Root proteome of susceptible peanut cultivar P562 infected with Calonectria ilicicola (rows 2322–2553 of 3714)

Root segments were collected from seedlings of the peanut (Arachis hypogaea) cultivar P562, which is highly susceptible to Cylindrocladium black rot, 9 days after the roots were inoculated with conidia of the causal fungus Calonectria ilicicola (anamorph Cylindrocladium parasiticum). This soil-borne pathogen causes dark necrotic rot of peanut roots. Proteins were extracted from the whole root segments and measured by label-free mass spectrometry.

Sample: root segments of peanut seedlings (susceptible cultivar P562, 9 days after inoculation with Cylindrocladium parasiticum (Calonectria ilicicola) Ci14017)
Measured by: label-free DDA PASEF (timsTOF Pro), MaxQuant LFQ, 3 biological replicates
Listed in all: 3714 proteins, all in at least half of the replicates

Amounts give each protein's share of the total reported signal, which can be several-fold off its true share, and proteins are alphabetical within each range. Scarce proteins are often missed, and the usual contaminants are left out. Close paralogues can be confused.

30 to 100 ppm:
RYQ80229.1, succinate dehydrogenase [ubiquinone] flavoprotein subunit, mitochondrial
RYQ81593.1, probable mannitol dehydrogenase
RYQ86850.1, armadillo repeat-containing protein 6
RYQ88677.1, probable plastid-lipid-associated protein 13, chloroplastic
RYQ89702.1, titin
RYQ91508.1, probable mitochondrial import inner membrane translocase subunit TIM21
RYQ91578.1, probable sarcosine oxidase
RYQ93560.1, alpha-xylosidase 1-like
RYQ94499.1, phospholipase D alpha 1-like
RYQ94869.1, carotenoid 9,10(9,10)-cleavage dioxygenase 1 isoform X1
RYQ95228.1, beta-glucosidase 42
RYQ96877.1, trafficking protein particle complex II-specific subunit 130 homolog
RYQ97327.1, protein trichome birefringence-like 39
RYQ97708.1, B-cell receptor-associated protein 31-like
RYQ98219.1, beta-glucosidase 12-like
RYR00834.1, anthocyanidin 3-O-glucosyltransferase 2-like
RYR01738.1, 60S ribosomal protein L19-1
RYR04379.1, 5-methyltetrahydropteroyltriglutamate--homocysteine methyltransferase 2
RYR05650.1, 2Fe-2S ferredoxin-like
RYR06289.1, B3 domain-containing protein REM16-like
RYR06644.1, 60S ribosomal protein L36-3-like
RYR10155.1, cysteine synthase
RYR11888.1, 3-dehydrosphinganine reductase TSC10A-like isoform X1
RYR13205.1, protein SRC2-like
RYR13922.1, plasma membrane ATPase 4
RYR17696.1, probable calcium-binding protein CML26
RYR17778.1, nuclear pore complex protein NUP155
RYR27693.1, gamma-interferon-inducible lysosomal thiol reductase
RYR30708.1, cell wall / vacuolar inhibitor of fructosidase 1-like
RYR37260.1, D-3-phosphoglycerate dehydrogenase 1, chloroplastic
RYR37320.1, mitotic checkpoint protein BUB3.1
RYR41366.1, U-box domain-containing protein 44
RYR42236.1, NADP-dependent malic enzyme
RYR43208.1, syntaxin-132-like
RYR44385.1, oligouridylate-binding protein 1-like isoform X2
RYR45587.1, 4-hydroxyphenylpyruvate dioxygenase
RYR45652.1, mitochondrial fission 1 protein A-like
RYR48094.1, protein BOBBER 1
RYR48567.1, probable 1-acylglycerol-3-phosphate O-acyltransferase
RYR54912.1, 3-oxoacyl-[acyl-carrier-protein] reductase FabG
RYR55741.1, long chain base biosynthesis protein 1-like
RYR56422.1, NADPH:quinone oxidoreductase
RYR58091.1, kunitz-type trypsin inhibitor-like 2 protein
RYR63501.1, glutamine synthetase leaf isozyme, chloroplastic
RYR65045.1, protein LSM12 homolog B
RYR65744.1, secretory carrier-associated membrane protein
RYR66241.1, aspartic proteinase Asp1-like
RYR66353.1, calnexin homolog
RYR69884.1, E3 ubiquitin-protein ligase UPL3 isoform X1
RYR70038.1, ATP-dependent Clp protease proteolytic subunit 6, chloroplastic
RYR70458.1, xyloglucan endotransglucosylase/hydrolase protein 31
RYR72341.1, eukaryotic translation initiation factor 5-like
RYR72505.1, dnaJ homolog subfamily B member 1
RYR75953.1, ABC transporter B family member 11-like

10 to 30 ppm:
RYQ79611.1, RNA-binding protein FUS isoform X1
RYQ80319.1, NEDD8-conjugating enzyme Ubc12
RYQ81178.1, LOW QUALITY PROTEIN: ankyrin repeat domain-containing protein, chloroplastic-like
RYQ81215.1, phosphoinositide phosphatase SAC7-like
RYQ81569.1, probable beta-D-xylosidase 6
RYQ81642.1, protein CURVATURE THYLAKOID 1D, chloroplastic
RYQ81969.1, serine/threonine-protein kinase STY8
RYQ83393.1, inositol-3-phosphate synthase-like
RYQ83909.1, coronatine-insensitive protein 1-like
RYQ86829.1, allene oxide synthase-like
RYQ87023.1, flavin-dependent oxidoreductase FOX4-like
RYQ87402.1, probable inactive nicotinamidase At3g16190 isoform X1
RYQ87564.1, IAA-amino acid hydrolase ILR1-like 4 isoform X1
RYQ87654.1, ABC transporter C family member 8-like
RYQ87730.1, coatomer subunit zeta-2-like
RYQ92432.1, lectin alpha chain-like
RYQ93200.1, transmembrane protein 120 homolog
RYQ93703.1, phosphatidylinositol 3,4,5-trisphosphate 3-phosphatase and protein-tyrosine-phosphatase PTEN2A-like[Arachis ipaensis](predicted)
RYQ95675.1, beta-hexosaminidase 2
RYQ96285.1, caffeic acid 3-O-methyltransferase-like
RYQ98261.1, probable hydroxyacylglutathione hydrolase 2, chloroplastic
RYQ98339.1, DEAD-box ATP-dependent RNA helicase 20
RYQ99790.1, folylpolyglutamate synthase-like isoform X1
RYR04551.1, glucan endo-1,3-beta-glucosidase 8-like
RYR04771.1, nuclear cap-binding protein subunit 1
RYR05302.1, nuclear pore complex protein NUP62 isoform X2
RYR05318.1, peroxidase 31-like
RYR05665.1, sulfite oxidase
RYR06058.1, protein EARLY FLOWERING 3-like
RYR06462.1, ABC transporter F family member 3
RYR06932.1, 60S ribosomal protein L7-2-like isoform X2
RYR08472.1, protein EDS1L-like
RYR09107.1, cell division cycle and apoptosis regulator protein 1
RYR10189.1, 12-oxophytodienoate reductase 2-like
RYR10592.1, acid beta-fructofuranosidase-like
RYR10623.1, putative transferase At4g12130, mitochondrial
RYR11003.1, NASP-related protein sim3
RYR11502.1, 2-keto-3-deoxy-L-rhamnonate aldolase-like
RYR11503.1, protein GPR107
RYR11707.1, altered inheritance rate of mitochondria protein 25
RYR12241.1, 60S ribosomal protein L9
RYR12394.1, alpha-glucosidase-like
RYR15032.1, BEACH domain-containing protein C2-like
RYR15759.1, L-type lectin-domain containing receptor kinase IV.1
RYR15999.1, probable pyridoxal 5-phosphate synthase subunit PDX2
RYR16526.1, UDP-glycosyltransferase 74G1-like
RYR17521.1, protein EXORDIUM-like 2
RYR18274.1, organellar oligopeptidase A, chloroplastic/mitochondrial-like
RYR18493.1, UBP1-associated protein 2C-like
RYR18634.1, AB hydrolase superfamily protein YfhM-like
RYR18765.1, translocase of chloroplast 159, chloroplastic
RYR18966.1, probable mannitol dehydrogenase 1
RYR19914.1, protein OS-9 homolog
RYR19922.1, probable 26S proteasome regulatory subunit p27
RYR21093.1, peroxisomal 2,4-dienoyl-CoA reductase
RYR21357.1, glucose-fructose oxidoreductase domain-containing protein 2
RYR23060.1, dihydropyrimidinase-like
RYR23476.1, protein SIEVE ELEMENT OCCLUSION B-like
RYR23650.1, endochitinase-like
RYR23881.1, methylesterase 3-like
RYR24460.1, malate dehydrogenase, cytoplasmic-like isoform X2
RYR25011.1, small nuclear ribonucleoprotein E-like
RYR26730.1, scopoletin glucosyltransferase-like
RYR27681.1, LOW QUALITY PROTEIN: glycine--tRNA ligase, mitochondrial 1-like
RYR29474.1, WD repeat-containing protein DWA2-like
RYR29545.1, AT-hook motif nuclear-localized protein 1-like
RYR29648.1, vignain
RYR30277.1, (DL)-glycerol-3-phosphatase 2-like
RYR30834.1, probable polygalacturonase
RYR31051.1, endo-1,3
RYR31616.1, pleiotropic drug resistance protein 3-like
RYR31927.1, malate dehydrogenase, chloroplastic
RYR32383.1, nicotinate-nucleotide pyrophosphorylase [carboxylating], chloroplastic isoform X2
RYR32678.1, glucose-6-phosphate 1-dehydrogenase, cytoplasmic-like
RYR32794.1, proline dehydrogenase 2, mitochondrial-like
RYR32892.1, syntaxin-121
RYR32961.1, receptor-like protein kinase FERONIA
RYR33094.1, mitochondrial phosphate carrier protein 2, mitochondrial-like
RYR34014.1, macro domain-containing protein VPA0103-like
RYR34977.1, inositol transporter 1-like
RYR35833.1, pathogenesis-related protein 1-like
RYR35971.1, glucose-induced degradation protein 8 homolog
RYR36246.1, fasciclin-like arabinogalactan protein 12
RYR36307.1, serine carboxypeptidase-like 13
RYR36470.1, galactose-binding lectin-like
RYR36750.1, clathrin interactor EPSIN 3 isoform X1
RYR36838.1, chalcone--flavonone isomerase 2
RYR36921.1, anthranilate synthase alpha subunit 2, chloroplastic-like
RYR36928.1, E3 ubiquitin-protein ligase RING1-like
RYR37786.1, phosphoglucan phosphatase DSP4, amyloplastic
RYR38354.1, serine/threonine protein phosphatase 2A regulatory subunit Bbeta-like isoform X2
RYR39867.1, acidic endochitinase-like
RYR39965.1, mitochondrial intermembrane space import and assembly protein 40
RYR41220.1, protein RCC2 homolog
RYR41271.1, CO(2)-response secreted protease
RYR41601.1, pentatricopeptide repeat-containing protein At3g49240
RYR42559.1, probable peroxidase 26
RYR42787.1, chitinase 2-like
RYR42886.1, serine/threonine-protein phosphatase 6 regulatory subunit 3-B-like isoform X1
RYR42933.1, alpha-L-fucosidase 1
RYR43097.1, mRNA-decapping enzyme-like protein
RYR43562.1, ras-related protein Rab11D
RYR44444.1, acetylglutamate kinase, chloroplastic
RYR44832.1, protein ASPARTIC PROTEASE IN GUARD CELL 1-like
RYR45007.1, glutaredoxin-C1
RYR45129.1, LOW QUALITY PROTEIN: probable serine/threonine-protein kinase At4g35230
RYR45152.1, fasciclin-like arabinogalactan protein 2
RYR45236.1, glucose-1-phosphate adenylyltransferase small subunit 2, chloroplastic
RYR45388.1, heterogeneous nuclear ribonucleoprotein 1-like
RYR45579.1, conserved oligomeric Golgi complex subunit 5
RYR45745.1, SNF1-related protein kinase regulatory subunit beta-1 isoform X1
RYR45894.1, 1-aminocyclopropane-1-carboxylate oxidase-like
RYR46532.1, mediator-associated protein 1-like
RYR46987.1, UDP-glycosyltransferase 71K1-like
RYR47337.1, calcineurin subunit B
RYR48114.1, soluble starch synthase 1, chloroplastic/amyloplastic
RYR48227.1, protein TIC 22, chloroplastic
RYR48856.1, xylem cysteine proteinase 2
RYR49051.1, 7-deoxyloganetin glucosyltransferase-like
RYR49264.1, endoplasmic reticulum-Golgi intermediate compartment protein 3-like
RYR49449.1, lipase-like
RYR50803.1, 3-oxoacyl-[acyl-carrier-protein] synthase III, chloroplastic-like
RYR52275.1, protein transport protein SEC23
RYR52362.1, glucose-6-phosphate 1-dehydrogenase 4, chloroplastic
RYR52490.1, SUMO-activating enzyme subunit 1A-like
RYR54005.1, putative H/ACA ribonucleoprotein complex subunit 1-like protein 1
RYR54502.1, COP9 signalosome complex subunit 3
RYR54742.1, inactive LRR receptor-like serine/threonine-protein kinase BIR2
RYR55586.1, clathrin interactor EPSIN 1
RYR55730.1, mannose-P-dolichol utilization defect 1 protein homolog 2
RYR56195.1, cleavage and polyadenylation specificity factor subunit 2
RYR57909.1, eukaryotic translation initiation factor 5-like
RYR57958.1, miraculin-like
RYR58218.1, cleavage and polyadenylation specificity factor subunit 1
RYR58246.1, 13-hydroxylupanine O-tigloyltransferase-like
RYR59446.1, probable alpha,alpha-trehalose-phosphate synthase
RYR59706.1, eukaryotic translation initiation factor 2 subunit gamma-like
RYR60792.1, subtilisin-like protease Glyma18g48580
RYR61280.1, LOW QUALITY PROTEIN: phenylalanine--tRNA ligase, chloroplastic/mitochondrial-like
RYR62082.1, mitochondrial uncoupling protein 1-like
RYR62283.1, oxysterol-binding protein-related protein 3A-like
RYR62527.1, UPF0047 protein YjbQ-like
RYR62892.1, alpha-glucosidase-like
RYR63071.1, serine/threonine-protein phosphatase 6 regulatory subunit 3 isoform X2
RYR63674.1, glucan endo-1,3-beta-glucosidase 4-like
RYR63678.1, alpha-N-acetylglucosaminidase-like
RYR64107.1, pyruvate dehydrogenase E1 component subunit beta-3, chloroplastic-like
RYR64733.1, dynamin-related protein 1C isoform X2
RYR64786.1, beta-glucosidase 40
RYR67249.1, guanine deaminase-like
RYR68372.1, bifunctional nitrilase/nitrile hydratase NIT4A
RYR68546.1, probable alpha,alpha-trehalose-phosphate synthase
RYR69405.1, actin-related protein 7
RYR69606.1, tetraketide alpha-pyrone reductase 1-like
RYR69674.1, L-ascorbate oxidase homolog
RYR69743.1, lignin-forming anionic peroxidase-like
RYR69894.1, subtilisin-like protease SBT1.6
RYR70025.1, guanine nucleotide-binding protein subunit beta-like
RYR70331.1, arogenate dehydratase/prephenate dehydratase 2, chloroplastic isoform X2
RYR70364.1, beta-galactosidase 8-like
RYR70907.1, uncharacterized isomerase BH0283-like
RYR71405.1, 2-Cys peroxiredoxin BAS1, chloroplastic-like
RYR71448.1, syntaxin-121-like
RYR72768.1, vacuolar protein-sorting-associated protein 11 homolog
RYR72873.1, aldo-keto reductase family 4 member C9-like
RYR74440.1, 40S ribosomal protein S20-2
RYR75204.1, mitogen-activated protein kinase homolog MMK2
RYR75228.1, mechanosensitive ion channel protein 1, mitochondrial
RYR75686.1, serine protease SPPA, chloroplastic-like
RYR76006.1, dynamin-2A-like
RYR76348.1, cullin-1
RYR76673.1, putative clathrin assembly protein At5g35200
RYR76715.1, triphosphate tunel metalloenzyme 3 isoform X2
RYR76963.1, diacylglycerol kinase 7
RYR78401.1, AP-2 complex subunit mu
RYR78930.1, arabinosyltransferase XEG113-like
RYR79457.1, trafficking protein particle complex subunit 4
RYR79959.1, ribosome maturation protein SBDS-like